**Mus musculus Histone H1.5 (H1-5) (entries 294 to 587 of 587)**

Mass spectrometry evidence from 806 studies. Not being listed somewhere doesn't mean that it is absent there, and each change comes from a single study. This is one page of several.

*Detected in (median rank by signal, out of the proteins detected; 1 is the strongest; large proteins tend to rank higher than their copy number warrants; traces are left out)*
  striatum — no. 1400 of 5100 (9 studies, middle half 970 to 1700)
  activated T cells — no. 910 of 2300 (1 study)
  cortical astrocytes — no. 1600 of 6500 (1 study)
  submandibular gland — no. 1200 of 3900 (1 study)
  cochlea — no. 700 of 1300 (1 study)
  calvarial osteoblasts — no. 1500 of 4800 (1 study)
  cerebrospinal fluid — no. 1100 of 2500 (2 studies, 770 to 1400)
  kidney (Mus musculus with Mouse kidney parvovirus) — no. 990 of 2100 (1 study)
  hypothalamus — no. 1700 of 6300 (5 studies, 590 to 2100)
  NCU10K cells — no. 1300 of 3600 (1 study)
  hippocampus — no. 1500 of 4700 (30 studies, middle half 1100 to 2100)
  gastrocnemius muscle — no. 1300 of 3400 (4 studies, 330 to 1600)
  blood plasma — no. 950 of 1600 (2 studies, 370 to 1500)
  podocytes — no. 1800 of 5500 (2 studies, 210 to 3300)
  cecal contents (microbial community with Mus musculus) — no. 1000 of 1800 (1 study)
  cultured hippocampal neurons — no. 1600 of 4400 (1 study)
  MH22a cells — no. 1900 of 6300 (1 study)
  embryo — no. 1800 of 5400 (2 studies, 160 to 3400)
  iKras PDAC cells — no. 1800 of 5100 (1 study)
  skin fibroblasts — no. 1900 of 5400 (1 study)
  sperm — no. 1700 of 4200 (3 studies, 1300 to 2700)
  mini-oocytes — no. 2000 of 6000 (1 study)
  cortex — no. 1700 of 4200 (3 studies, 1300 to 3700)
  primary hepatocytes — no. 1900 of 4900 (2 studies, 250 to 3500)
  pericytes — no. 1900 of 5000 (1 study)
  prefrontal cortex — no. 2000 of 5100 (3 studies, 900 to 2400)
  hippocampal CA pyramidal cell layer — no. 1800 of 3800 (1 study)
  heart infarct border zone — no. 1800 of 2900 (1 study)
  reticulocytes — no. 1700 of 2700 (1 study)
  ventral tegmental area — no. 1900 of 3200 (1 study)
  neocortex — no. 2400 of 5100 (1 study)
  lung fibroblasts — no. 2800 of 7100 (1 study)
  round spermatids — no. 2900 of 7000 (1 study)
  MPC3 cells — no. 1800 of 2500 (1 study)
  spermatocytes — no. 3100 of 7000 (1 study)
  activated splenocytes — no. 2800 of 5000 (1 study)
  late 2-cell embryo — no. 3100 of 5200 (2 studies, 2700 to 3500)
  ML-1 cells — no. 3800 of 7000 (1 study)
  mammary xenograft tumor (Homo sapiens with Mus musculus) — no. 4400 of 8100 (1 study)
  hippocampal graft (Homo sapiens with Mus musculus) — no. 5200 of 7600 (1 study)

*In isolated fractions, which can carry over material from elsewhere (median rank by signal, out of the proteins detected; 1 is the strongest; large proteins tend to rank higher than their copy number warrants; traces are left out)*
  pluripotent stem cells, chromatin — no. 5 of 5600 (1 study)
  embryonic stem cells, acid-extracted histones — no. 6 of 1200 (1 study)
  C2C12 cells, nucleus — no. 18 of 5800 (1 study)
  embryonic stem cells, chromatin — no. 14 of 3400 (6 studies, 4 to 47)
  Neuro-2a cells, insoluble fraction — no. 7 of 800 (1 study)
  GT1-7 cells, mitochondria — no. 19 of 3400 (1 study)
  bone marrow, membranes — no. 34 of 8500 (1 study)
  retina outer nuclear layer, outer nuclear layer — no. 24 of 3200 (1 study)
  RAW264.7 cells, extracellular vesicles — no. 18 of 930 (1 study)
  early differentiated embryonic stem cells, chromatin — no. 39 of 4200 (1 study)
  4T1 cells, small extracellular vesicles — no. 38 of 3300 (2 studies, 17 to 59)
  RAW264.7 cells, exosomes — no. 20 of 790 (1 study)
  dental epithelium, nucleus — no. 34 of 2000 (1 study)
  brain microvessels, microvascular fragments — no. 73 of 9100 (1 study)
  bone marrow, cytoplasm — no. 73 of 7300 (1 study)
  epiblast stem cells, chromatin — no. 54 of 4000 (1 study)
  bone marrow neutrophils, neutrophil extracellular traps — no. 78 of 4600 (1 study)
  iKras PDAC cells, OOPS organic phase — no. 61 of 2600 (1 study)
  embryonic stem cells, nucleus — no. 77 of 4200 (3 studies, 62 to 430)
  liver, pericentric heterochromatin — no. 56 of 2100 (1 study)
  stem cells, chromatin — no. 82 of 4300 (1 study)
  brain, pericentric heterochromatin — no. 67 of 2800 (1 study)
  bone marrow neutrophils, neutrophil extracellular traps (Mus musculus with SFTS virus) — no. 85 of 4200 (1 study)
  leptotene/zygotene spermatocytes, chromatin — no. 54 of 1700 (1 study)
  MIN6 cells, extracellular vesicles — no. 43 of 1100 (1 study)
  splenic dendritic cells, plasma membrane — no. 51 of 1400 (1 study)
  tail tendon, high salt/SDS extract — no. 58 of 1100 (1 study)
  lung, nuclear extract — no. 160 of 7400 (1 study)
  liver, nuclear extract — no. 190 of 6500 (1 study)
  embryonic fibroblasts, chromatin gradient fraction 3 — no. 78 of 990 (1 study)
  cerebellum, synaptic membranes — no. 140 of 3000 (1 study)
  embryonic stem cells, mitotic chromosomes — no. 140 of 3100 (1 study)
  pancreas, soluble fraction — no. 160 of 4000 (1 study)
  K7M2 cells, extracellular vesicles — no. 72 of 700 (1 study)
  pancreatic ductal adenocarcinoma cells, integrin adhesion complexes — no. 62 of 420 (1 study)
  splenic dendritic cells, intracellular compartment — no. 120 of 1500 (1 study)
  induced regulatory T cells, cell surface — no. 150 of 2400 (1 study)
  primary hepatocytes, culture medium — no. 170 of 2900 (1 study)
  small intestinal epithelial cells, cytosol — no. 240 of 4900 (1 study)
  cytotoxic T cells, culture medium — no. 120 of 1000 (1 study)
  embryonic fibroblasts, chromatin gradient fraction 4 — no. 160 of 1900 (1 study)
  kidney, nuclear extract — no. 340 of 7200 (1 study)
  embryonic fibroblasts, chromatin gradient fraction 2 — no. 190 of 1900 (1 study)
  gonadal white adipocytes, culture medium — no. 350 of 6900 (1 study)
  small intestinal epithelial cells, membranes — no. 340 of 6400 (1 study)
  brain and spinal cord, myelin — no. 290 of 4400 (1 study)
  pancreatic cancer cell lines, culture medium — no. 110 of 650 (1 study)
  Neuro-2a cells, soluble fraction — no. 160 of 1300 (1 study)
  macrophages, ribosomes — no. 170 of 1400 (1 study)
  retina photoreceptor segments, photoreceptor segments — no. 270 of 3000 (1 study)
  pancreas, extracellular matrix-enriched fraction — no. 180 of 1200 (1 study)
  frontal cortex, synaptosomes — no. 290 of 3000 (1 study)
  GT1-7 cells, light organelle pellet — no. 310 of 3500 (1 study)
  C2C12 cells, cytoplasm — no. 440 of 6900 (1 study)
  RAW264.7 osteoclast-like cells, extracellular vesicles — no. 130 of 610 (1 study)
  skeletal muscle, insoluble fraction — no. 240 of 1800 (1 study)
  4T1 cells, extracellular vesicles — no. 200 of 1100 (1 study)
  embryonic stem cells, nuclear extract — no. 340 of 3200 (2 studies, 260 to 410)
  brown adipocytes, mitochondria — no. 350 of 3200 (1 study)
  lung, insoluble fraction — no. 280 of 2000 (1 study)
  mesothelial cells, membranes — no. 540 of 6000 (1 study)
  cortical cultures, culture medium — no. 350 of 2500 (1 study)
  8661 pancreatic cancer cells, culture medium — no. 380 of 2600 (1 study)
  3T3-J2 fibroblasts, culture medium — no. 250 of 1100 (1 study)
  lung, soluble fraction — no. 330 of 1900 (1 study)
  T-cell blasts, exosomes — no. 430 of 3100 (1 study)
  Melan-a cells, culture medium — no. 220 of 850 (1 study)
  bone marrow c-Kit+ cells, culture medium — no. 250 of 1000 (1 study)
  heart, mitochondria — no. 330 of 1900 (2 studies, 320 to 350)
  cortical cultures, culture medium (Mus musculus with Human alphaherpesvirus 1) — no. 410 of 2600 (1 study)
  sciatic nerve, myelin — no. 280 of 1000 (1 study)
  cultured cancer cell lines, extracellular vesicles — no. 330 of 1400 (1 study)
  neocortex, polysomes — no. 410 of 2000 (1 study)
  hepatic stellate cells, cytosol — no. 580 of 3100 (1 study)
  hepatic stellate cells, membranes — no. 700 of 3900 (1 study)
  tail tendon, soluble fraction — no. 580 of 2600 (1 study)
  bone marrow-derived dendritic cells, phagosomes — no. 580 of 2300 (1 study)
  iKras PDAC cells, RNA-bound proteins (OOPS interface) — no. 580 of 2200 (1 study)
  liver, post-nuclear supernatant — no. 790 of 3800 (1 study)
  cortical neuron soma, soma — no. 990 of 5800 (1 study)
  intestinal organoids, mitochondria — no. 680 of 2700 (1 study)
  skeletal muscle, soluble fraction — no. 760 of 3100 (1 study)
  heart, membranes — no. 960 of 4900 (1 study)
  cerebral cortex, synaptoneurosomes — no. 1300 of 8600 (1 study)
  brain, nucleus — no. 790 of 3100 (1 study)
  brain, synaptoneurosomes — no. 980 of 4300 (1 study)
  heart left ventricle, soluble fraction — no. 1000 of 3800 (1 study)
  inferior colliculus, synaptosome-enriched P2 fraction — no. 1400 of 4700 (1 study)
  cerebral cortex, synaptosomes — no. 2000 of 8100 (1 study)
  hippocampus, synaptosomes — no. 2200 of 8100 (1 study)

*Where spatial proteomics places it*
  nucleus — kidney, liver, tibialis anterior muscle

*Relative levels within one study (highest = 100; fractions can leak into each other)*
  blastocyst 100, morula 12
  mesangial cells 100, glomerular endothelial cells 98, podocytes 37
  spleen 100, cerebellum 30, lung 22, skeletal muscle 20, down to telencephalon 14
  blastocyst 100, morula 28, 8-cell embryo 15, 4-cell embryo 3, down to MII oocytes 1
  liver pericentric heterochromatin 100, brain pericentric heterochromatin 78, brain nucleus 4, liver nucleus 1
  microglia 100, cultured microglia 28, BV-2 cells 4
  cerebellum 100, hippocampus 21, cerebral cortex 17
  brain 100, kidney 71, liver 44
  cortical microglia nucleus 100, cortical oligodendrocytes nucleus 36, cortical neurons nucleus 8
  large intestine 100, lung 71, subcutaneous white adipose tissue 47, gonadal adipose tissue 43, down to liver 5
  paw skin 100, sciatic nerve 28, dorsal root ganglion 26, dorsal spinal cord 9
  fractions of neural stem cells: nucleus 100, whole 17, cytosol 9
  cerebellum 100, olfactory bulb 40, frontal cortex 12, septum 9, down to striatum 4
  fractions of 4T1 cells: small extracellular vesicles 100, 2800 g pellet 29, large extracellular vesicles 7, blebbisomes 2, down to motile vesicles 1

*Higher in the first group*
  8-cell embryo vs 4-cell embryo [mouse oocytes and preimplantation embryos]: 4.4× (n=3)
  trametinib plus nintedanib (3 days) vs untreated [secreted proteins in concentrated culture supernatant of mouse 9091 pancreatic cancer cells]: 2.4× (n=3)
  trametinib plus nintedanib (7 days) vs untreated [secreted proteins in concentrated culture supernatant of mouse 9091 pancreatic cancer cells]: 5.8× (n=3)
  Eif4a1 knockout vs wild type [splenic B cells from Cd23-cre mice activated for 24 h on CD40L-expressing feeder cells with IL-4]: 1.5× (n=3)
  high-fat diet vs normal chow diet [aorta arch of adult male Ldlr-/- mice]: 1.6× (n=5)
  angiotensin II infusion vs saline [aorta segments of adult male Apoe-/- mice]: 1.7× (n=48)
  high-fat diet vs regular chow diet, 3 months [aorta of Ldlr-deficient mice]: 1.8× (n=4)
  high-fat diet vs regular chow diet, 6 months [aorta of Ldlr-deficient mice]: 3.8× (n=4)
  rapamycin vs no rapamycin, both with anti-IgM + anti-CD40 + IL-4 [primary B cells from mouse lymph nodes, activated in culture]: 2× (n=3)
  blastocyst vs full-grown oocyte [blastocysts from C57BL/6J female x PWK/PhJ male mice, cultured in vitro from 8-cell embryos vs full-grown oocytes of C57BL/6J female mice]: quantified only in Blastocyst (n=2)
  mTOR inhibitor (2 days) vs normal E4.5 [single pre-implantation mouse embryos]: 1.8× (n=5)
  LPS (48 h) vs unchallenged, wild type mice [bronchoalveolar lavage fluid of mice]: 4.6×
  LPS (48 h) vs unchallenged, mannose receptor knockout mice [bronchoalveolar lavage fluid of mice]: 3.8×
  high-fat diet vs normal chow diet [interscapular brown adipose tissue of mice]: 2.1× (n=4)
  neonatal vs normal-hearing adult [cochleae of male BALB/c mice vs cochleae of adult male BALB/c mice]: 8.7× (n=3)
  DSS colitis day 80 vs healthy [decellularized extracellular matrix of colon from mice]: 130× (n=5)
  CYLD-deficient vs wild-type, day 4 of reprogramming [mouse embryonic fibroblasts and early iPSC colonies during reprogramming with Yamanaka factors]: 2.4× (n=3)
  mTOR inhibitor (48 h) vs untreated [mouse E14 embryonic stem cells]: 1.7× (n=3)
  4 weeks high-fat diet then 4 weeks chow vs 8 weeks regular chow [epididymal visceral white adipose tissue of mice]: 2.4× (n=5)
  muscle-specific Taz knockout vs wild type, both on high-fat diet with fish oil [gastrocnemius muscle of adult male mice]: 1.5× (n=4)
  96 h vs 0 h [mouse embryonic stem cell-derived gastruloids]: 1.8× (n=3)
  120 h vs 0 h [mouse embryonic stem cell-derived gastruloids]: 1.7× (n=3)
  wild-type Citrobacter rodentium infection vs uninfected [intestinal epithelial cells isolated from the colon of mice]: 1.5× (n=2)
  unilateral ureteral obstruction vs sham operation [kidney of adult mice]: 4.4× (n=5)
  liver-specific Uox knockout vs control [kidney of mice with hepatocyte-specific Uox deletion and control mice]: 2.4× (n=6)
  Apc/Smad4 intestinal cancer cachexia vs wild-type littermates, females [liver of C57BL/6N-background mice]: 1.8× (n=2)
  Apc/Smad4 intestinal cancer cachexia vs wild-type littermates, males [liver of C57BL/6N-background mice]: 1.6× (n=2)
  SEKI melanoma xenograft cachexia vs tumour-free controls, females [liver of BALB/c nude mice]: 1.5× (n=2)
  CCl4 vs olive oil control [liver of male C57BL/6 mice]: 2.3× (n=3)
  high-fat diet vs normal chow diet [liver of adult male C57BL/6J mice]: 2.7× (n=2)
  hepatocyte Tsc1 knockout with RagA GTP vs wild type [livers of adult female mice after 24 h fasting]: 2.1× (n=4)
  advanced NASH (fibrotic) vs normal [liver of mice]: 5.8× (n=8)
  high-fat diet vs regular chow diet, 3 months [liver of Ldlr-deficient mice]: 2.3× (n=6)
  high-fat diet vs regular chow diet, 6 months [liver of Ldlr-deficient mice]: 4.6× (n=6)
  arachidonic acid-rich ARASCO oil diet vs standard HFFC diet, in Faah S268D knock-in mice [liver of adult mice fed a high-fat, high-fructose, high-cholesterol (HFFC) diet]: 2.9× (n=7)
  fast food-mimicking diet vs low-fat diet, both at 22 °C for 24 weeks [liver of adult male mice]: 2.8× (n=6)
  tirapazamine-resistant subline (kept in 5 µM tirapazamine) vs parental line [mouse MH22a hepatoma cells]: 1.8× (n=3)
  APP NL-G-F knock-in vs wild type, 12 months old [CD11b-positive microglia isolated from cerebrum of mice]: 2.2× (n=3)
  Cln3Δex7/8 homozygous vs control, at 12 months of age [acutely isolated (CD11b MACS) microglia from mice]: 1.7× (n=4)
  morula vs 8-cell embryo [mouse oocytes and preimplantation embryos]: 1.8× (n=3)
  cerulein-induced acute pancreatitis vs sham [pancreas of mice]: 1.8× (n=6)
  voluntary wheel running vs sedentary, female mice at ZT16 [quadriceps muscle of young mice]: 1.6× (n=3)
  DMXAA (4 h) vs DMSO [serum-free conditioned medium of mouse RAW264.7 macrophage cells]: 2.2× (n=3)
  Pkp2 conditional knockout vs control [right ventricle of mice]: 1.6× (n=5)
  high-fat diet, L-NAME and chronic hypoxia vs standard chow diet [right ventricle of adult mice]: 2× (n=4)
  chronic hypoxia vs standard chow diet (normoxia) [right ventricle of adult mice]: 1.5× (n=4)
  chronic hypoxia added to high-fat diet and L-NAME vs high-fat diet and L-NAME alone [right ventricle of adult mice]: 1.8× (n=5)
  round spermatids vs late diplotene spermatocytes [sorted male germ cells from mouse testis]: 2.1× (n=3)
  zygotene vs leptotene spermatocytes [sorted male germ cells from mouse testis]: 1.9× (n=3)
  Col1a2 null (tm1b) vs wild type, C57BL/6N background [tail tendon of 18-week-old female C57BL/6N mice, high-salt and SDS extract fraction]: 2.6× (n=3)
  human aromatase overexpression (AROM+) vs wild type [testis of 11-month-old male mice]: 4.8× (n=3)
  NHWD870 (4 mg/kg, 3 weeks) vs untreated [testis of six-week-old male C57 mice]: 2.1× (n=3)
  MuRF1 overexpression vs empty vector control [tibialis anterior muscle of adult C57BL/6 mice electroporated with plasmid]: 1.8× (n=4)
  exercise training vs sedentary [triceps muscle of mice]: 1.7× (n=5)

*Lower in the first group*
  low-quality vs standard-quality feeder layer, medium at 6 h [conditioned medium of lethally irradiated mouse 3T3-J2 fibroblast feeder cells]: quantified only in SQ 6 h (n=3)
  low-quality vs standard-quality feeder layer, medium at 16 h [conditioned medium of lethally irradiated mouse 3T3-J2 fibroblast feeder cells]: 2.6× (n=3)
  LPS + IL-4 stimulation vs naive [primary B cells from mouse lymph nodes, activated in culture]: 2.4× (n=3)
  activated vs naive [primary B cells from mouse lymph nodes]: 1.6× (n=3)
  LPS and IL-4 (24 h) vs naive [CD19+ B cells sorted from lymph nodes of adult C57BL/6 mice]: 1.9× (n=3)
  anti-CD40 + IL-4 (40 h) vs naive [B cells purified from lymph nodes of adult C57BL/6 mice]: 3.4× (n=3)
  anti-IgM (40 h) vs naive [B cells purified from lymph nodes of adult C57BL/6 mice]: 2.2× (n=3)
  anti-IgM + anti-CD40 (40 h) vs naive [B cells purified from lymph nodes of adult C57BL/6 mice]: 3.1× (n=3)
  anti-IgM + anti-CD40 + IL-4 (40 h) vs naive [B cells purified from lymph nodes of adult C57BL/6 mice]: 3.4× (n=3)
  anti-IgM + IL-4 (40 h) vs naive [B cells purified from lymph nodes of adult C57BL/6 mice]: 4× (n=3)
  leukemia with heterozygous mutant IL7R vs control pro/pre-B cells [sorted CD45-intermediate B220-intermediate IgM-negative pro- and pre-B cell precursors from bone marrow of mice]: 1.6× (n=3)
  leukemia with homozygous mutant IL7R vs control pro/pre-B cells [sorted CD45-intermediate B220-intermediate IgM-negative pro- and pre-B cell precursors from bone marrow of mice]: 1.8× (n=3)
  4 weeks vs 1 week of age [brain of C57BL/6J mice]: 1.8× (n=9)
  CD3/CD28 activation for 48 h vs non-stimulated, empty vector [primary CD4+ T cells from mice transduced with an empty vector]: 1.5× (n=4)
  CD3/CD28 stimulation for 48 h vs not stimulated, Foxk1 knockout [CD8+ T cells from wild-type mice]: 1.8× (n=4)
  Beng50 vs untreated, wild-type cells [cultured mouse cells with wild-type ZNG1]: 1.7× (n=4)
  Clpp knockout plus Lonp1 knockdown vs control [immortalized mouse embryonic fibroblasts]: 1.8× (n=3)
  Lonp1 siRNA knockdown vs non-targeting siRNA, both in Clpp knockout cells [immortalized mouse embryonic fibroblasts]: 2.2× (n=3)
  CLPP siRNA vs non-targeting control siRNA [mouse embryonic fibroblasts]: 2.1× (n=4)
  CLPP siRNA vs control, both treated with 1.5 mM IMT for 48 h [mouse embryonic fibroblasts]: 1.7× (n=4)
  50 nM rapamycin (40 h) vs DMSO in Ctu1 knockout cells [mouse EPP2 pancreatic cancer cells with doxycycline-induced Cas9]: 1.6× (n=5)
  18 months vs 10 weeks of age [frontal cortex of wild-type mice]: 2.1× (n=4)
  48 h vs 0 h [mouse embryonic stem cell-derived gastruloids]: 2× (n=3)
  Ssbp1 knockout vs control [ultrapure mitochondria isolated from hearts of 17-week-old mice]: 2.2× (n=5)
  LPS (24 h) vs untreated, in wild type cells [immortalized adult-derived mouse microglial (IMG) cells]: 1.5× (n=3)
  Pam3CSK4 priming then transfected Kdo2-lipid A vs untreated [immortalized bone-marrow-derived macrophages from mice]: 2.4× (n=3)
  Pam3CSK4 priming then transfected lipid IVa vs untreated [immortalized bone-marrow-derived macrophages from mice]: 1.6× (n=3)
  high-fat diet-induced obesity vs chow-fed control [inguinal white adipose tissue of adult male C57BL/6J mice]: 2.6× (n=5)
  4 weeks vs 1 week of age [kidney of C57BL/6J mice]: 3.5× (n=10)
  ischemia-reperfusion injury vs sham, both on methionine-deprived diet [kidney of male mice]: 2.1× (n=3)
  old (20 months) vs young (3 months) [left atrium of male C57BL/6J mice]: 2.1× (n=5)
  postnatal day 1 vs embryonic day 15.5, wild type [whole lenses of postnatal day 1 C57BL/6J mice vs whole lenses of embryonic day 15.5 C57BL/6J mice]: 1.9× (n=3)
  postnatal day 30 vs postnatal day 1, wild type [whole lenses of postnatal day 30 C57BL/6J mice vs whole lenses of postnatal day 1 C57BL/6J mice]: 2.8× (n=3)
  NPLC0393 vs no NPLC0393, both with CCl4 [liver of male C57BL/6 mice]: 1.4× (n=3)
  450 mOsm/l medium vs 350 mOsm/l control, both at 37 °C [quiescent primary lung fibroblasts from mice, grown to confluence in culture]: 1.4× (n=2)
  32 °C vs 37 °C, both in 350 mOsm/l medium [quiescent primary lung fibroblasts from mice, grown to confluence in culture]: 1.4× (n=2)
  p38a deletion (4-hydroxytamoxifen) vs ethanol vehicle [mouse mammary tumour cells with a conditional p38a (Mapk14) allele, SILAC-labelled cultures]: 1.8× (n=7)
  IgE, IL-4 and IL-33 vs untreated [cultured primary mouse mast cells]: 1.5× (n=4)
  day 21 vs day 7 of osteogenic differentiation [matrix vesicles isolated from extracellular matrix of MC3T3-E1 mouse osteoblast cultures]: 1.7× (n=3)
  old vs young [FACS-sorted muscle stem cells (satellite cells) from hindlimb muscle of mice]: 3.8× (n=8)
  geriatric vs young [FACS-sorted muscle stem cells (satellite cells) from hindlimb muscle of mice]: 5.2× (n=5)
  24 h activation with anti-CD3/CD28 vs resting, young mice [naive CD4+ T cells purified from spleens of mice]: 2.7× (n=3)
  E17 vs E15.5 [polysome fraction from neocortex of CD-1 mice]: 1.8× (n=3)
  postnatal day 5 vs day 2 [oocytes isolated from mouse ovaries]: 13× (n=6)
  LPS vs untreated, in ROSA control knockout cells [RAW264.7-Dox-Cas9 mouse macrophage cells with Cas9 induced by doxycycline]: 1.9× (n=3)
  Mycobacterium abscessus infection vs uninfected [microvesicles isolated from culture medium of mouse RAW 264.7 macrophages]: 1.9× (n=3)
  AdipoR1 knockout vs wild type [neural retina of mice]: 1.6× (n=6)
  rd10 retinal degeneration vs wild type [retinas of young adult C57BL/6J mice raised in the dark until P28 then in cyclic light]: 3.7× (n=6)
  old (20 months) vs young (3 months) [right atrium of male C57BL/6J mice]: 2.1× (n=5)
  old (20 months) vs young (3 months) [right ventricle of male C57BL/6J mice]: 1.7× (n=5)
  14-week-old vs 4-week-old females [sciatic nerve of C57BL/6J mice]: 1.7× (n=3)
  4 weeks vs 1 week of age [spleen of C57BL/6J mice]: 3.5× (n=10)
  old (20 months) vs young (3 months) [ventricular septum of male C57BL/6J mice]: 1.9× (n=5)
  5% protein vs 20% protein diet, both high-carbohydrate, wild type [white adipose tissue of mice]: 1.6× (n=4)

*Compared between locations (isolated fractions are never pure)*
  big EVs vs small EVs [Mus musculus 4T1 cells]: quantified only in small EVs (n=3)
  MoVes vs small EVs [extracellular vesicles from mouse 4T1 breast cancer cells]: 140× lower (n=3)
  MoVes vs large EVs [extracellular vesicles from mouse 4T1 breast cancer cells]: 13× lower (n=3)
  pericentric heterochromatin vs whole nuclei, brain [Mus musculus brain]: 16× higher (n=3)
  brain capillary fraction vs whole brain lysate [Mus musculus]: 9.2× higher (n=4)
  isolated brain endothelial cells vs full brain tissue [Mus musculus]: 36× higher (n=4)
  cerebellum vs hippocampus, males [Mus musculus synaptic membranes]: 6.8× higher (n=4)
  cerebellum vs frontal cortex [Mus musculus]: 7.2× higher (n=8)
  oligodendrocyte nuclei vs neuronal nuclei [Mus musculus nucleus]: 4.6× higher (n=4)
  dentate gyrus granule cells vs CA pyramidal cells [Mus musculus]: 3.8× higher (n=2)
  dorsal spinal cord vs dorsal root ganglia [Mus musculus]: 2.9× lower (n=6)
  kidney vs brain [Mus musculus]: 1.4× lower (n=2)
  kidney vs liver, ZT4 [Mus musculus nuclear extract]: 2× lower (n=3)
  kidney vs liver, ZT7 [Mus musculus nuclear extract]: 1.8× higher (n=3)
  abscess vs cortex, 4 days post infection [Mus musculus]: 3.5× higher (n=3)
  liver vs brain [Mus musculus]: 1.8× lower (n=2)
  pericentric heterochromatin vs whole nuclei, liver [Mus musculus liver]: 110× higher (n=3)
  liver vs brain [Mus musculus]: 2.3× lower (n=2)
  lung vs liver [Mus musculus membranes]: 13× higher (n=3)
  lung vs liver, ZT10 [Mus musculus nuclear extract]: 4.4× higher (n=3)
  nucleus vs whole cell input [mouse neural stem cells]: 5.6× higher (n=4)
  nucleus vs cytosol [mouse neural stem cells]: 9.3× higher (n=4)
  sorted mast cells vs total peritoneal exudate cells [Mus musculus]: 4.7× lower (n=6)
  podocytes vs endothelial cells [Mus musculus]: 2.5× lower (n=5)
  outer nuclear layer vs photoreceptor segments, in control mice [Mus musculus]: 13× higher (n=6)
  TIS vs parental cell lysate [Mus musculus T-cell blasts]: 27× lower (n=3)
  exosomes vs parental cell lysate [Mus musculus T-cell blasts]: 3.1× lower (n=3)
  TIS vs parental cell lysate [Mus musculus T-cell blasts]: 67× lower (n=3)
  exosomes vs parental cell lysate [Mus musculus T-cell blasts]: 21× lower (n=3)
  telencephalon vs cerebellum [Mus musculus]: 2.1× lower (n=4)

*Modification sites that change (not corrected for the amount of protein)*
  S18 phosphorylation (P43276): HBSS starvation (1 h) vs fed DMEM, in ULK1-re-expressing cells [ULK1/ULK2 double knockout mouse embryonic fibroblasts]: 1.8× lower (n=5)
  S18 phosphorylation (P43276): etoposide (0.5 µM, 4 h) vs untreated [mouse embryonic stem cells grown in SILAC medium]: 1.9× lower (n=2)
  S18 phosphorylation (P43276): 48 h after partial hepatectomy vs before (0 h) [liver of mice undergoing partial hepatectomy]: 42× higher (n=2)
  S18 phosphorylation (P43276): p38a deletion (4-hydroxytamoxifen) vs ethanol vehicle [mouse mammary tumour cells with a conditional p38a (Mapk14) allele, SILAC-labelled cultures, phosphopeptide-enriched]: 2.1× lower (n=7)
  S18 phosphorylation (P43276): day 3 vs day 1 after plating, wild-type Erk1 [mouse NIH3T3 cell clones stably expressing human Erk1]: 2.6× lower (n=3)
  S2 phosphorylation (P43276): quizartinib (24 h) vs untreated [mouse Ba/F3 cells expressing FLT3-ITD with the insertion in the juxtamembrane domain]: 1.9× higher (n=4)
  S2 phosphorylation (P43276): 24 h of epiblast-like cell induction vs untreated [mouse embryonic stem cells (E14TG2a) differentiated towards epiblast-like cells]: 3.1× lower (n=4)
  S2 phosphorylation (P43276): etoposide (0.5 µM, 4 h) vs untreated [mouse embryonic stem cells grown in SILAC medium]: 2.5× higher (n=2)
  S2 phosphorylation (P43276): ErbB2 knock-in with ERRα knockout vs wild type [hearts of 15-week-old male FVB mice]: 1.5× higher (n=5)
  S2 phosphorylation (P43276): 15 Gy irradiation vs no irradiation, PARPi-naive tumours [BRCA1-deficient KB1P mammary tumours of mice]: 2.6× higher (n=12)
  S2 phosphorylation (P43276): Fgfr2 lacking exon 18 fused to Bicc1 vs full-length Fgfr2 fused to Bicc1 [mouse NMuMG mammary epithelial cells stably expressing the indicated construct]: 1.9× lower (n=3)